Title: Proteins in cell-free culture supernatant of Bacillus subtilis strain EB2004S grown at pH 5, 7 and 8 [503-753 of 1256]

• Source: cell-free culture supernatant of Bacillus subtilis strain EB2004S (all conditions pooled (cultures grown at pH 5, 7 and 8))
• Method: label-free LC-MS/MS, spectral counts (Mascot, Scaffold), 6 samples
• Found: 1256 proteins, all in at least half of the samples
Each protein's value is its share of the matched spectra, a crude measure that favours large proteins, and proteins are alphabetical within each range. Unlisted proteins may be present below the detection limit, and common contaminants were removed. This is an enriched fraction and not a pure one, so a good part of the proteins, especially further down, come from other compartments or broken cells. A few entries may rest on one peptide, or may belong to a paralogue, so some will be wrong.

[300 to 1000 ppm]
gene_or_accession,protein
COO18427.1,thioredoxin
fusA,Elongation factor G
nusG,Transcription termination/antitermination protein NusG
QKS05606.1,metal-dependent hydrolase
QKS06347.1,class II fructose-bisphosphatase
rpsD,Small ribosomal subunit protein uS4
WP_003235408.1,glucosamine-6-phosphate deaminase
WP_003238596.1,3-oxoacyl-[acyl-carrier-protein] reductase
WP_003239368.1,YajQ family cyclic di-GMP-binding protein
WP_003240357.1,anti-sigma factor antagonist
WP_004429698.1,DNA-binding response regulator ResD
WP_014115267.1,maltodextrin ABC transporter substrate-binding protein MdxE
WP_019257277.1,cysteine--tRNA ligase
WP_044454766.1,transcriptional antiterminator LicT
WP_060397809.1,glycoside hydrolase family 3 C-terminal domain-containing protein
WP_060397914.1,alpha/beta hydrolase
WP_060398307.1,lipoate--protein ligase LplJ
WP_060398533.1,efflux RND transporter periplasmic adaptor subunit
WP_060398609.1,methionyl-tRNA formyltransferase
WP_060398696.1,SRPBCC domain-containing protein
WP_060399003.1,stage III sporulation ratchet engulfment protein SpoIIIAH
WP_060399212.1,hydroxymethylbilane synthase
WP_060399296.1,cysteine synthase A
WP_060399587.1,preprotein translocase subunit SecA
WP_080428978.1,esterase EstB
WP_087990555.1,30S ribosomal protein S1
WP_099043490.1,peptide chain release factor 2
WP_142271063.1,efflux RND transporter permease subunit

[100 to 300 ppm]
gene_or_accession,name
2FEP,
5J8Q,"Chain A, Cysteine desulfurase SufS"
6NFP,"Chain F, Arginase"
6T00,"Chain A, Cold shock protein CspD"
accA,Acetyl-coenzyme A carboxylase carboxyl transferase subunit alpha
accB,Biotin carboxyl carrier protein of acetyl-CoA carboxylase
atpC,ATP synthase epsilon chain
CEJ78370.1,formate dehydrogenase YrhE
cheY,Chemotaxis protein CheY
clpP,ATP-dependent Clp protease proteolytic subunit
COO05973.1,ATP-dependent DNA helicase PcrA
copZ,Copper chaperone CopZ
darA,Cyclic di-AMP receptor A
divIVA,Septum site-determining protein DivIVA
fabL,Enoyl-[acyl-carrier-protein] reductase [NADPH] FabL
folE,GTP cyclohydrolase 1
glpK,Glycerol kinase
gltB,Glutamate synthase [NADPH] small chain
hfq,RNA-binding protein Hfq
ispF,"2-C-methyl-D-erythritol 2,4-cyclodiphosphate synthase"
lepA,Elongation factor 4
map,Methionine aminopeptidase 1
mtrB,Transcription attenuation protein MtrB
murC,UDP-N-acetylmuramate--L-alanine ligase
NP_390832.1,inorganic polyphosphate/ATP-NAD kinase
nrnA,Bifunctional oligoribonuclease and PAP phosphatase NrnA
opuAA,Glycine betaine transport ATP-binding protein OpuAA
perR,Peroxide operon regulator
ptsI,Phosphoenolpyruvate-protein phosphotransferase
QKJ78095.1,bacilliredoxin BrxA
QKS02957.1,50S ribosomal protein L23
QKS03197.1,antibiotic biosynthesis monooxygenase
QKS03205.1,copper resistance protein CopC
QKS03542.1,"alpha,alpha-phosphotrehalase"
QKS03545.1,"multifunctional 2',3'-cyclic-nucleotide 2'-phosphodiesterase/3'-nucleotidase/5'-nucleotidase"
QKS03757.1,HIT family protein
QKS03869.1,
QKS03912.1,NAD kinase
QKS04469.1,4-hydroxy-tetrahydrodipicolinate synthase
QKS05273.1,rRNA maturation RNase YbeY
QKS05498.1,XTP/dITP diphosphatase
QKS05611.1,acetate kinase
QKS05641.1,UDP-N-acetylmuramate--L-alanine ligase
QKS05901.1,cysteine desulfurase SufS
QKS06082.1,phenolic acid decarboxylase
QKS06273.1,
QNA79868.1,7-cyano-7-deazaguanine synthase QueC
QNK35330.1,aminopeptidase PapA
QNK35612.1,rod shape-determining protein MreC
QNK36968.1,50S ribosomal protein L4
QNK38092.1,organic hydroperoxide resistance protein
QNK38401.1,flagellar basal body rod protein FlgG
QOJ81612.1,
QOJ83694.1,
QOR90071.1,bifunctional GNAT family N-acetyltransferase/carbon-nitrogen hydrolase family protein
QOR90632.1,nitrite reductase small subunit NirD
QOR91534.1,NUDIX domain-containing protein
qoxB,Quinol oxidase subunit 1
QPD80987.1,
QPF44788.1,esterase EstB
QPF45867.1,
QPF46428.1,NifU family protein
QPG30361.1,M42 family metallopeptidase
QPG30639.1,
QRQ51599.1,alanine dehydrogenase
QRQ51989.1,alcohol dehydrogenase catalytic domain-containing protein
QRQ52442.1,50S ribosomal protein L9
QRQ53980.1,
rlbA,Probable ribosome maturation protein RlbA
rpe,Ribulose-phosphate 3-epimerase
rplA,Large ribosomal subunit protein uL1
rplF,Large ribosomal subunit protein uL6
rplN,Large ribosomal subunit protein uL14
rplO,Large ribosomal subunit protein uL15
rplP,Large ribosomal subunit protein uL16
rplQ,Large ribosomal subunit protein bL17
rplS,Large ribosomal subunit protein bL19
rplT,Large ribosomal subunit protein bL20
rplX,Large ribosomal subunit protein uL24
rpmD,Large ribosomal subunit protein uL30
rpmF,Large ribosomal subunit protein bL32
rpsG,Small ribosomal subunit protein uS7
rpsH,Small ribosomal subunit protein uS8
rpsI,Small ribosomal subunit protein uS9
rpsL,Small ribosomal subunit protein uS12
rpsM,Small ribosomal subunit protein uS13
rpsS,Small ribosomal subunit protein uS19
sigA,RNA polymerase sigma factor SigA
sipT,Signal peptidase I T
SPY11156.1,GlyA protein
SPY14740.1,RdgB/HAM1 family non-canonical purine NTP pyrophosphatase
WP_003156475.1,
WP_003235401.1,pectate/pectin lyase PelC
WP_003235557.1,polyisoprenyl-teichoic acid--peptidoglycan teichoic acid transferase TagT
WP_003235718.1,NAD(P)-dependent oxidoreductase
WP_003235920.1,YwhD family protein
WP_003236061.1,hydroxyethylthiazole kinase
WP_003236850.1,butyrate kinase
WP_003237094.1,50S ribosomal protein L11 methyltransferase
WP_003237364.1,5'-methylthioadenosine/S-adenosylhomocysteine nucleosidase
WP_003237487.1,cysteine desulfurase
WP_003237879.1,GAF domain-containing protein
WP_003238248.1,
WP_003238436.1,"2',3'-cyclic-nucleotide 2'-phosphodiesterase"
WP_003238626.1,guanylate kinase
WP_003239183.1,
WP_003239469.1,MBL fold metallo-hydrolase
WP_003239533.1,D-amino-acid transaminase
WP_003239569.1,peptidoglycan endopeptidase
WP_003239917.1,
WP_003239940.1,ABC-F family ATP-binding cassette domain-containing protein
WP_003240359.1,anti-sigma B factor RsbW
WP_003240728.1,
WP_003240964.1,diaminopimelate epimerase
WP_003241129.1,DNA-entry nuclease inhibitor
WP_003325189.1,succinate dehydrogenase flavoprotein subunit
WP_003326857.1,(Fe-S)-binding protein
WP_003326873.1,"2,3-bisphosphoglycerate-independent phosphoglycerate mutase"
WP_003326982.1,class II fumarate hydratase
WP_003328976.1,acyl carrier protein
WP_004398030.1,pantoate--beta-alanine ligase
WP_004398096.1,chorismate mutase
WP_004398098.1,
WP_010328641.1,phosphopyruvate hydratase
WP_013352318.1,recombinase RecA
WP_013353912.1,serine hydroxymethyltransferase
WP_019259141.1,HAD family hydrolase
WP_021480903.1,hypothetical protein
WP_044153423.1,DNA-directed RNA polymerase subunit beta
WP_060397765.1,DUF348 domain-containing protein
WP_060397784.1,2-amino-4-hydroxy-6-hydroxymethyldihydropteridine diphosphokinase
WP_060397793.1,50S ribosomal protein L18
WP_060397829.1,hypothetical protein
WP_060397887.1,NADPH-nitrite reductase
WP_060397922.1,aspartate kinase
WP_060397940.1,aldo/keto reductase family oxidoreductase
WP_060397948.1,lipoprotein YdaJ
WP_060397962.1,acyl-CoA/acyl-ACP dehydrogenase
WP_060397966.1,alanine racemase
WP_060398055.1,
WP_060398217.1,SH3 domain-containing protein
WP_060398223.1,hypothetical protein
WP_060398265.1,aldo/keto reductase AkrN
WP_060398296.1,heme-degrading oxygenase HmoB
WP_060398301.1,YhgE/Pip domain-containing protein
WP_060398305.1,ASCH domain-containing protein
WP_060398359.1,prolyl oligopeptidase family serine peptidase
WP_060398445.1,hypothetical protein
WP_060398447.1,hypothetical protein
WP_060398469.1,formyltetrahydrofolate deformylase
WP_060398498.1,flagellar motor protein MotB
WP_060398520.1,"2,4-dienoyl-CoA reductase"
WP_060398524.1,N-acetyldiaminopimelate deacetylase
WP_060398542.1,adenine deaminase
WP_060398590.1,RluA family pseudouridine synthase
WP_060398591.1,aspartate carbamoyltransferase catalytic subunit
WP_060398600.1,adenylyl-sulfate kinase
WP_060398611.1,serine/threonine protein kinase PrkC
WP_060398623.1,FADH(2)-oxidizing methylenetetrahydrofolate--tRNA-(uracil(54)-C(5))-methyltransferase TrmFO
WP_060398648.1,insulinase family protein
WP_060398654.1,tRNA (N6-isopentenyl adenosine(37)-C2)-methylthiotransferase MiaB
WP_060398717.1,cellulase family glycosylhydrolase
WP_060398841.1,ring-cleaving dioxygenase
WP_060398858.1,peptide-methionine (R)-S-oxide reductase MsrB
WP_060398865.1,thymidylate synthase
WP_060398900.1,histidinol-phosphate transaminase
WP_060398920.1,type I 3-dehydroquinate dehydratase
WP_060398960.1,aldo/keto reductase
WP_060399042.1,Nif3-like dinuclear metal center hexameric protein
WP_060399063.1,shikimate dehydrogenase
WP_060399127.1,O-acetylserine dependent cystathionine beta-synthase
WP_060399134.1,tRNA 2-thiouridine(34) synthase MnmA
WP_060399277.1,signal peptide peptidase SppA
WP_060399341.1,FixH family protein
WP_060399366.1,bifunctional rhamnulose-1-phosphate aldolase/short-chain dehydrogenase
WP_060399450.1,M3 family oligoendopeptidase
WP_060399466.1,SMP-30/gluconolactonase/LRE family protein
WP_060399513.1,glycoside hydrolase family 18 protein
WP_060399522.1,"arabinogalactan endo-beta-1,4-galactanase"
WP_060399541.1,carboxylesterase/lipase family protein
WP_060399594.1,flagellar hook-associated protein FlgK
WP_060399611.1,SpoIID/LytB domain-containing protein
WP_060399612.1,hypothetical protein
WP_060399630.1,"mannose-6-phosphate isomerase, class I"
WP_060399710.1,TIGR01440 family protein
WP_060399793.1,D-alanine--poly(phosphoribitol) ligase subunit DltA
WP_060399828.1,DUF3298 and DUF4163 domain-containing protein
WP_060399861.1,"arabinan endo-1,5-alpha-L-arabinosidase AbnB"
WP_060399873.1,amino acid ABC transporter substrate-binding protein
WP_060399905.1,"quercetin 2,3-dioxygenase"
WP_064813968.1,thioredoxin-dependent thiol peroxidase
WP_080010846.1,tRNA (adenine-N(1))-methyltransferase
WP_080428958.1,uroporphyrinogen-III C-methyltransferase
WP_080429004.1,flagellar M-ring protein FliF
WP_080429047.1,"arabinan endo-1,5-alpha-L-arabinosidase AbnA"
WP_084993879.1,YpdA family putative bacillithiol disulfide reductase
WP_087990772.1,elongation factor 4
WP_087991016.1,aminotransferase A
WP_087991244.1,3-phosphoserine/phosphohydroxythreonine transaminase
WP_087992716.1,fructose-6-phosphate aldolase
WP_087993478.1,type I glyceraldehyde-3-phosphate dehydrogenase
WP_088613212.1,porphobilinogen synthase
WP_106073608.1,
WP_144486761.1,Lrp/AsnC family transcriptional regulator
WP_147772501.1,cysteine desulfurase SufS
WP_148961797.1,ribonuclease J
WP_148963608.1,NAD(P)H-dependent oxidoreductase
WP_148963808.1,organic hydroperoxide resistance protein
WP_148981749.1,MotE family protein
WP_156581554.1,Asp23/Gls24 family envelope stress response protein
WP_187954187.1,threonine synthase
WP_187957424.1,class II fumarate hydratase
WP_195727826.1,DUF1002 domain-containing protein
yerC,Uncharacterized protein YerC
YGAC_BACSU,UPF0374 protein YgaC
ykaA,UPF0111 protein YkaA
ykvS,Uncharacterized protein YkvS
ylbN,Uncharacterized protein YlbN
yneT,Uncharacterized protein YneT
ypjQ,Uncharacterized protein YpjQ
YQIW_BACSU,UPF0403 protein YqiW
ytpP,Thioredoxin-like protein YtpP
ytxH,Uncharacterized protein YtxH